# TLE3 (TLE family member 3, transcriptional corepressor) in Sus scrofa

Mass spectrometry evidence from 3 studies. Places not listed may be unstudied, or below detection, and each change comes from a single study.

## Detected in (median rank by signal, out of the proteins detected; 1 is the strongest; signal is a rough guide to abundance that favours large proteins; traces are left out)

- lung — no. 2400 of 6100 (1 study)
- pancreas — no. 3900 of 6000 (1 study)
- pancreatic ductal organoids — no. 4500 of 8300 (1 study)